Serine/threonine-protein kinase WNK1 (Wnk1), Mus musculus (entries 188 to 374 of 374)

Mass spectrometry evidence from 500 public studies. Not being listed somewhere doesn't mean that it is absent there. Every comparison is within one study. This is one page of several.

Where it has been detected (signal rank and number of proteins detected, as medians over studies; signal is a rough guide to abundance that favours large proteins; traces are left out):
alveolar type 2 cells  no. 2000 of 3700 (1 study)
quadriceps muscle  no. 2300 of 4700 (2 studies, 1900 to 2700)
heart  no. 2300 of 4600 (13 studies, middle half 1700 to 2800)
liver endothelial cells  no. 2200 of 4100 (1 study)
hepatocytes  no. 2600 of 5800 (2 studies, 2400 to 2900)
pluripotent stem cells  no. 2900 of 7000 (1 study)
soleus muscle  no. 2400 of 4900 (4 studies, 1800 to 2800)
LM3 cells  no. 2700 of 5800 (1 study)
colon  no. 3200 of 8200 (4 studies, 2300 to 3600)
bone marrow-derived dendritic cells  no. 2000 of 3200 (1 study)
hippocampal neurons  no. 3000 of 7300 (2 studies, 2000 to 4100)
neural stem cells  no. 2900 of 6500 (2 studies, 2700 to 3100)
RAW264.7 cells (Mus musculus with Streptococcus suis)  no. 1900 of 2800 (1 study)
bone marrow monocytes  no. 2300 of 4100 (1 study)
brown adipose tissue  no. 2800 of 6000 (5 studies, 1200 to 3700)
colon epithelial cells  no. 3000 of 6800 (3 studies, 2100 to 3300)
cortico-hippocampal neurons  no. 2300 of 4000 (1 study)
C2C12 myotubes  no. 2300 of 3800 (3 studies, 1200 to 2800)
sublingual gland  no. 2300 of 3900 (1 study)
Neuro-2a cells  no. 3200 of 7200 (2 studies, 3100 to 3300)
submandibular gland  no. 2300 of 3900 (1 study)
stomach  no. 3300 of 7700 (3 studies, 2500 to 4500)
kidney medullary cells  no. 2400 of 4200 (1 study)
neuroblastoma tumor  no. 3500 of 8200 (2 studies, 3200 to 3800)
cortical neurons  no. 2800 of 5500 (5 studies, 2400 to 3000)
intestine  no. 3400 of 7800 (2 studies, 3300 to 3500)
adipose tissue  no. 3100 of 6500 (1 study)
preMegE bone marrow progenitors  no. 2500 of 4200 (1 study)
liver  no. 3000 of 5900 (42 studies, middle half 2200 to 3800)
neocortex  no. 2800 of 5100 (1 study)
calvarial osteoblasts  no. 2700 of 4800 (1 study)
glomerulus  no. 3100 of 6300 (3 studies, 1500 to 3800)
blood myeloid cells  no. 3100 of 6000 (1 study)
lineage-negative bone marrow cells  no. 2500 of 4000 (1 study)
MIN6 cells  no. 3000 of 5600 (2 studies, 2000 to 4000)
MEF cells  no. 2900 of 5100 (1 study)
splenic red pulp macrophages  no. 3300 of 6400 (1 study)
hematopoietic progenitor cells  no. 3400 of 6600 (1 study)
glomerular endothelial cells  no. 2600 of 4000 (1 study)
reprogrammed hepatocytes  no. 2600 of 3800 (1 study)
Hoxb8-derived neutrophils  no. 2700 of 3900 (1 study)
alveolar macrophages  no. 2700 of 4000 (1 study)
spinal cord stem cell cultures  no. 3100 of 4900 (1 study)
colon (Mus musculus with Citrobacter rodentium)  no. 3000 of 4700 (1 study)
cortical neurons (Mus musculus with West Nile virus)  no. 3100 of 4800 (1 study)
preCFU-E bone marrow progenitors  no. 3000 of 4400 (1 study)
kidney  no. 3700 of 6700 (10 studies, middle half 2800 to 4100)
small cell lung cancer cells  no. 3400 of 5700 (1 study)
marginal zone B cells  no. 3300 of 4900 (1 study)
splenic marginal zone B cells  no. 3300 of 4900 (1 study)
primary neurons  no. 4500 of 9200 (1 study)
kidney tubules  no. 4000 of 6100 (2 studies, 3500 to 4600)
distal colon  no. 4100 of 6000 (1 study)
proximal colon  no. 4100 of 5900 (1 study)
brain endothelial cells  no. 4600 of 7200 (1 study)
intestinal epithelial cells  no. 4900 of 7300 (1 study)

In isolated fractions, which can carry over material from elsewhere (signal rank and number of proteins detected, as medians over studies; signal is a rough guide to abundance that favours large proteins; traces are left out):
primary myoblasts, cytoplasm  no. 420 of 3800 (1 study)
liver, extracellular matrix  no. 400 of 2800 (1 study)
T-cell blasts, exosomes  no. 430 of 3100 (1 study)
heart left ventricle, soluble fraction  no. 730 of 5500 (1 study)
small intestinal epithelial cells, cytosol  no. 690 of 4900 (1 study)
astrocytes, culture medium  no. 650 of 3400 (1 study)
MH-S cells, extracellular vesicles  no. 940 of 4300 (1 study)
bone marrow neutrophils, neutrophil extracellular traps  no. 1100 of 4600 (1 study)
cerebral cortex, synaptoneurosomes  no. 1500 of 8600 (1 study)
T-cell blasts, T-cell immunological synaptosomes  no. 990 of 3300 (1 study)
epiblast stem cells, chromatin  no. 1100 of 4000 (1 study)
gastrocnemius muscle, soluble fraction  no. 1200 of 4300 (1 study)
mesothelial cells, cytosol  no. 1300 of 4200 (1 study)
C2C12 cells, cytoplasm  no. 1600 of 6900 (1 study)
bone marrow, cytoplasm  no. 1700 of 7300 (1 study)
gonadal white adipocytes, culture medium  no. 1700 of 6900 (1 study)
pluripotent stem cells, chromatin  no. 1700 of 5600 (1 study)
striatum, synaptosomes  no. 2300 of 7800 (1 study)

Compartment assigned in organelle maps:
cytoplasm  liver

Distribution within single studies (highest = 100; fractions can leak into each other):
brain 100, liver 62, kidney 55
spleen 100, thymus 75, lung 35
microglia 100, BV-2 cells 68, cultured microglia 47
brain 100, liver 54, kidney 46
lung 100, gonadal adipose tissue 63, spleen 59, brain 58, down to large intestine 38
dorsal spinal cord 100, paw skin 74, sciatic nerve 59, dorsal root ganglion 46
fractions of neural stem cells: cytosol 100, whole 86, nucleus 39
fractions of 4T1 cells: large extracellular vesicles 100, blebbisomes 84, small extracellular vesicles 81, 2800 g pellet 68, down to motile vesicles 24

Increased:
activated vs naive [primary B cells from mouse lymph nodes]: 1.7× (n=3)
anti-IgM + anti-CD40 (40 h) vs naive [B cells purified from lymph nodes of adult C57BL/6 mice]: 1.6× (n=3)
anti-IgM + anti-CD40 + IL-4 (40 h) vs naive [B cells purified from lymph nodes of adult C57BL/6 mice]: 1.5× (n=3)
LPS plus dexamethasone vs LPS alone (24 h) [bone marrow-derived macrophages differentiated in vitro with M-CSF from C57BL/6J mice]: 1.6× (n=4)
8 weeks high-fat diet vs 8 weeks regular chow [epididymal visceral white adipose tissue of mice]: 4.1× (n=5)
4 weeks high-fat diet then 4 weeks chow vs 8 weeks regular chow [epididymal visceral white adipose tissue of mice]: 3.4× (n=5)
day 4 neutrophils vs day 0 progenitors, control cells [neutrophils differentiated from mouse Hoxb8 cells for 4 days vs mouse Hoxb8 cell-derived progenitors, before differentiation]: 1.5× (n=3)
wild-type Citrobacter rodentium infection vs uninfected [intestinal epithelial cells isolated from the colon of mice]: 1.5× (n=2)
hepatocyte Tsc1 knockout with RagA GTP vs wild type [livers of adult female mice after 24 h fasting]: 1.3× (n=4)
hepatocyte-specific Atg7 knockout vs control [cytoplasmic fraction of livers from 3-month-old C57BL/6 mice]: 3×
hepatocyte Atg7 knockout with p62 S351A vs control [cytoplasmic fraction of livers from 3-month-old C57BL/6 mice]: 2.4×
postnatal day 5 vs day 2 [oocytes isolated from mouse ovaries]: 1.9× (n=6)
Ube2h conditional knockout vs wild type [sorted blood reticulocytes of mice]: 1.3× (n=3)
Ube2h conditional knockout (Vav1-Cre) vs wild type [sorted blood reticulocytes of mice]: 1.4× (n=3)
Maea conditional knockout (Vav1-Cre) vs wild type [sorted blood reticulocytes of mice]: 1.5× (n=2)

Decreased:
trametinib plus nintedanib (3 days) vs untreated [secreted proteins in concentrated culture supernatant of mouse 9091 pancreatic cancer cells]: 2× (n=3)
trametinib plus nintedanib (7 days) vs untreated [secreted proteins in concentrated culture supernatant of mouse 9091 pancreatic cancer cells]: 2.1× (n=3)
Eif4a1 knockout vs wild type [splenic B cells from Cd23-cre mice activated for 24 h on CD40L-expressing feeder cells with IL-4]: 2.3× (n=3)
sorafenib vs DMSO [C2C12 mouse myotubes]: 1.6× (n=3)
CYLD-deficient vs wild-type, day 4 of reprogramming [mouse embryonic fibroblasts and early iPSC colonies during reprogramming with Yamanaka factors]: 2× (n=3)
day 3 vs day 0 of reprogramming, wild-type [mouse embryonic fibroblasts and early iPSC colonies during reprogramming with Yamanaka factors]: 1.7× (n=3)
48 h vs 0 h [mouse embryonic stem cell-derived gastruloids]: 1.7× (n=3)
72 h vs 0 h [mouse embryonic stem cell-derived gastruloids]: 1.5× (n=3)
96 h vs 0 h [mouse embryonic stem cell-derived gastruloids]: 1.6× (n=3)
120 h vs 0 h [mouse embryonic stem cell-derived gastruloids]: 1.8× (n=3)
heterozygous Chchd10 mutant knock-in vs wild type [heart tissue of mice]: 1.4× (n=4)
LPS (6 h) vs untreated, in MARCKS knockout cells [immortalized mouse macrophages with CRISPR MARCKS knockout]: 2.1× (n=3)
p62 T352A knock-in vs p62 wild type, both with hepatocyte Atg7 knockout [cytoplasmic fraction of livers from 3-month-old C57BL/6 mice]: 1.7×
osmotic stress (sucrose 450 mosm/L, 24 h) vs control medium, both mock transfected [mouse embryonic fibroblast (MEF) cells]: 2.2× (n=5)
osmotic stress (sucrose 450 mosm/L, 24 h) vs control medium, both Bpgm knockdown [mouse embryonic fibroblast (MEF) cells]: 2.5× (n=5)
APP NL-G-F knock-in vs wild type, 12 months old [CD11b-positive microglia isolated from cerebrum of mice]: 1.6× (n=3)
4-hydroxytamoxifen-induced Wnk1 deletion vs ethanol [Wnk1 fl/- MLL-AF9 mouse leukaemia cells grown in culture]: 2.1× (n=4)
monocytic MDSC vs TAM [purified monocytic myeloid-derived suppressor cells differentiated ex vivo from bone marrow of C57BL/6 mice vs ex vivo differentiated bone marrow-derived myeloid cells of C57BL/6 mice cultured in B16F0-MCSF conditioned medium]: 3.4× (n=3)
24 h activation with anti-CD3/CD28 vs resting, young mice [naive CD4+ T cells purified from spleens of mice]: 1.8× (n=3)
24 h 2D culture of primary hepatocytes vs whole liver [primary hepatocytes isolated from liver of adult male C57BL/6NTac mice and 2D-cultured vs liver of adult male C57BL/6NTac mice]: 2.3× (n=8)

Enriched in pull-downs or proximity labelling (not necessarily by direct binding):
HRP-coated bead phagosome labeling vs BSA-coated bead (no HRP) control [phagosome lumen proximity-labeling pull-downs from immortalized mouse bone marrow-derived macrophages]: quantified only in HRP bead (n=3)
BirA*-TRIP6 proximity labelling vs BirA* alone [streptavidin pull-downs of biotinylated proteins from mouse im-PSC-C2 pancreatic fibroblasts]: 2.3× (n=3)
BirA*-p130Cas proximity labelling vs BirA* alone [streptavidin pull-downs of biotinylated proteins from mouse im-PSC-C2 pancreatic fibroblasts]: 2.7× (n=3)
Advillin-Cre TurboID vs Cre-negative control, both given biotin water [streptavidin pull-downs from plantar paw skin of adult mice fed biotin water]: 5.8× (n=9)

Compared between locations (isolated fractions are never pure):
MoVes vs small EVs [extracellular vesicles from mouse 4T1 breast cancer cells]: 3× lower (n=3)
MoVes vs large EVs [extracellular vesicles from mouse 4T1 breast cancer cells]: 4.7× lower (n=3)
GFP-positive interneurons vs GFP-negative cells, both sham [Mus musculus]: 2× lower (n=6)
dorsal spinal cord vs dorsal root ganglia [Mus musculus]: 2.2× higher (n=6)
kidney vs brain [Mus musculus]: 1.8× lower (n=2)
kidney vs brain [Mus musculus]: 2.2× lower (n=2)
liver vs brain [Mus musculus]: 1.6× lower (n=2)
liver vs brain [Mus musculus]: 1.9× lower (n=2)
lung vs liver, ZT7 [Mus musculus nuclear extract]: 3.3× higher (n=3)
lung vs liver, ZT10 [Mus musculus nuclear extract]: 2.8× higher (n=3)
nucleus vs whole cell input [mouse neural stem cells]: 2.1× lower (n=4)
nucleus vs cytosol [mouse neural stem cells]: 2.6× lower (n=4)
sorted mast cells vs total peritoneal exudate cells [Mus musculus]: 2× lower (n=6)
TIS vs parental cell lysate [Mus musculus T-cell blasts]: 3× higher (n=3)
exosomes vs parental cell lysate [Mus musculus T-cell blasts]: 18× higher (n=3)
TIS vs parental cell lysate [Mus musculus T-cell blasts]: 21× higher (n=3)

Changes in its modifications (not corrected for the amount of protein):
S1256 phosphorylation (P83741): HBSS starvation (1 h) vs fed DMEM, in ULK1-re-expressing cells [ULK1/ULK2 double knockout mouse embryonic fibroblasts]: 2.3× higher (n=5)
S165 phosphorylation (P83741): insulin (100 nM, 10 min) vs no insulin, in control cells [mouse 3T3-L1 adipocytes differentiated in culture]: 1.8× higher (n=6)
S165 phosphorylation (P83741): insulin (100 nM, 10 min) vs no insulin, in MPQ-treated cells [mouse 3T3-L1 adipocytes differentiated in culture]: 1.5× higher (n=4)
S165 phosphorylation (P83741): dexamethasone vs untreated, both insulin-stimulated [mouse 3T3-L1 adipocytes differentiated in culture]: 2.4× lower (n=4)
S165 phosphorylation (P83741): ruxolitinib and EPO vs EPO alone, wild-type JAK2 [mouse Ba/F3 pro-B cells expressing JAK2]: 6× lower (n=4)
S165 phosphorylation (P83741): HBSS starvation (1 h) vs fed DMEM, in ULK1-re-expressing cells [ULK1/ULK2 double knockout mouse embryonic fibroblasts]: 1.9× higher (n=5)
S165 phosphorylation (P83741): pilocarpine-induced status epilepticus vs mock treatment, both 24 h after, diazepam given to both [hippocampus of adult male C57BL/6N mice]: 1.3× higher (n=4)
S165 phosphorylation (P83741): day 3 vs day 1 after plating, Erk1 R84H [mouse NIH3T3 cell clones stably expressing human Erk1]: 1.9× lower (n=3)
S172 phosphorylation (P83741): insulin stimulation vs no insulin, both untreated [3T3-L1 adipocytes differentiated in culture from fibroblasts]: 1.5× higher (n=4)
S172 phosphorylation (P83741): chronic insulin vs untreated, both insulin-stimulated [mouse 3T3-L1 adipocytes differentiated in culture]: 1.8× higher (n=4)
S172 phosphorylation (P83741): dexamethasone vs untreated, both insulin-stimulated [mouse 3T3-L1 adipocytes differentiated in culture]: 1.8× lower (n=4)
S172 phosphorylation (P83741): dexamethasone vs untreated, both unstimulated [mouse 3T3-L1 adipocytes differentiated in culture]: 1.7× lower (n=4)
S172 phosphorylation (P83741): EPO vs untreated, wild-type JAK2 [mouse Ba/F3 pro-B cells expressing JAK2]: 11× lower (n=4)
S172 phosphorylation (P83741): ruxolitinib and EPO vs EPO alone, wild-type JAK2 [mouse Ba/F3 pro-B cells expressing JAK2]: 21× higher (n=4)
S172 phosphorylation (P83741): full-length Fgfr2 overexpression vs GFP [mouse NMuMG mammary epithelial cells stably expressing the indicated construct]: 2× higher (n=4)
S1872 phosphorylation (P83741): pilocarpine-induced status epilepticus vs mock treatment, both 24 h after, diazepam given to both [hippocampus of adult male C57BL/6N mice]: 1.4× higher (n=4)
S1973 phosphorylation (P83741): insulin (100 nM, 10 min) vs no insulin, in dexamethasone-treated cells [mouse 3T3-L1 adipocytes differentiated in culture]: 1.6× higher (n=4)
S1973 phosphorylation (P83741): insulin (100 nM, 10 min) vs no insulin, in MPQ-treated cells [mouse 3T3-L1 adipocytes differentiated in culture]: 1.7× higher (n=4)
S1973 phosphorylation (P83741): HBSS starvation (1 h) vs fed DMEM, in ULK1-re-expressing cells [ULK1/ULK2 double knockout mouse embryonic fibroblasts]: 1.6× higher (n=5)
S1973 phosphorylation (P83741): Fgfr2 lacking exon 18 overexpression vs GFP [mouse NMuMG mammary epithelial cells stably expressing the indicated construct]: 2.5× higher (n=4)
S1973 phosphorylation (P83741): Fgfr2 lacking exon 18 vs full-length Fgfr2 [mouse NMuMG mammary epithelial cells stably expressing the indicated construct]: 1.7× higher (n=4)
S2006 phosphorylation (P83741): 450 mOsm/l medium vs 350 mOsm/l control, both at 37 °C [quiescent primary lung fibroblasts from mice, grown to confluence in culture]: 1.5× higher (n=2)
S2007 phosphorylation (P83741): chronic insulin vs untreated, both insulin-stimulated [mouse 3T3-L1 adipocytes differentiated in culture]: 1.7× higher (n=4)
S2007 phosphorylation (P83741): dexamethasone vs untreated, both unstimulated [mouse 3T3-L1 adipocytes differentiated in culture]: 1.5× lower (n=4)
S2007 phosphorylation (P83741): HBSS starvation (1 h) vs fed DMEM, in ULK1-re-expressing cells [ULK1/ULK2 double knockout mouse embryonic fibroblasts]: 1.5× higher (n=5)
S2007 phosphorylation (P83741): 450 mOsm/l medium vs 350 mOsm/l control, both at 37 °C [quiescent primary lung fibroblasts from mice, grown to confluence in culture]: 1.6× higher (n=2)
S2022 phosphorylation (P83741): chronic insulin vs untreated, both insulin-stimulated [mouse 3T3-L1 adipocytes differentiated in culture]: 1.5× higher (n=4)
S2022 phosphorylation (P83741): dexamethasone vs untreated, both insulin-stimulated [mouse 3T3-L1 adipocytes differentiated in culture]: 1.7× lower (n=4)
S2022 phosphorylation (P83741): dexamethasone vs untreated, both unstimulated [mouse 3T3-L1 adipocytes differentiated in culture]: 1.6× lower (n=4)
S2022 phosphorylation (P83741): 72 h of epiblast-like cell induction vs untreated [mouse embryonic stem cells (E14TG2a) differentiated towards epiblast-like cells]: 3.3× lower (n=4)
S2022 phosphorylation (P83741): p38a deletion (4-hydroxytamoxifen) vs ethanol vehicle [mouse mammary tumour cells with a conditional p38a (Mapk14) allele, SILAC-labelled cultures, phosphopeptide-enriched]: 1.5× higher (n=7)
S2024 phosphorylation (P83741): HBSS starvation (1 h) vs fed DMEM, in ULK1-re-expressing cells [ULK1/ULK2 double knockout mouse embryonic fibroblasts]: 1.5× higher (n=5)
S2024 phosphorylation (P83741): 72 h of epiblast-like cell induction vs untreated [mouse embryonic stem cells (E14TG2a) differentiated towards epiblast-like cells]: 2× lower (n=4)
S2024 phosphorylation (P83741): long-acting glucagon analogue vs vehicle, chow diet [liver of mice]: 1.6× lower (n=4)
S2135 phosphorylation (P83741): JAK2 V617F vs wild-type JAK2, both untreated [mouse Ba/F3 pro-B cells expressing JAK2]: quantified only in V617F untreated (n=4)
S2140 phosphorylation (P83741): ruxolitinib and EPO vs EPO alone, wild-type JAK2 [mouse Ba/F3 pro-B cells expressing JAK2]: 2× higher (n=4)
S2140 phosphorylation (P83741): Ybx1 shRNA knockdown vs non-targeting shRNA [mouse Ba/F3 pro-B cells expressing JAK2 V617F]: 1.7× higher (n=4)
S2260 phosphorylation (P83741): HBSS starvation (1 h) vs fed DMEM, in ULK1-re-expressing cells [ULK1/ULK2 double knockout mouse embryonic fibroblasts]: 1.9× higher (n=5)
S2281 phosphorylation (P83741): HBSS starvation (1 h) vs fed DMEM, in ULK1-re-expressing cells [ULK1/ULK2 double knockout mouse embryonic fibroblasts]: 2.7× higher (n=5)
S2367 phosphorylation (P83741): insulin (100 nM, 10 min) vs no insulin, in dexamethasone-treated cells [mouse 3T3-L1 adipocytes differentiated in culture]: 1.5× lower (n=4)
S2367 phosphorylation (P83741): dexamethasone vs untreated, both insulin-stimulated [mouse 3T3-L1 adipocytes differentiated in culture]: 2.1× higher (n=4)
S2367 phosphorylation (P83741): dexamethasone vs untreated, both unstimulated [mouse 3T3-L1 adipocytes differentiated in culture]: 2.8× higher (n=4)
S2367 phosphorylation (P83741): JAK2 V617F vs wild-type JAK2, both untreated [mouse Ba/F3 pro-B cells expressing JAK2]: 2.4× lower (n=4)
S2367 phosphorylation (P83741): 72 h of epiblast-like cell induction vs untreated [mouse embryonic stem cells (E14TG2a) differentiated towards epiblast-like cells]: 2.8× lower (n=4)
S2367 phosphorylation (P83741): 4OHT induction of cRAF-ErT2 (2 h) vs non-induced, both with DMSO [Erk1-knockout, Erk2-null mouse embryonic stem cells expressing analogue-sensitive Erk2 Q103A and inducible cRAF-ErT2]: 1.9× lower (n=3)
S2367 phosphorylation (P83741): p38a deletion (4-hydroxytamoxifen) vs ethanol vehicle [mouse mammary tumour cells with a conditional p38a (Mapk14) allele, SILAC-labelled cultures, phosphopeptide-enriched]: 1.7× higher (n=7)
S2367 phosphorylation (P83741): BVD-523 vs no inhibitor, Erk1 R84S, day 3 [mouse NIH3T3 cell clones stably expressing human Erk1]: 2.7× lower (n=3)
T17 phosphorylation (P83741): day 3 vs day 1 after plating, Erk1 R84H [mouse NIH3T3 cell clones stably expressing human Erk1]: 1.8× lower (n=3)
T71 phosphorylation (P83741): Fgfr2 lacking exon 18 overexpression vs GFP [mouse NMuMG mammary epithelial cells stably expressing the indicated construct]: quantified only in Fgfr2-dE18 (n=4)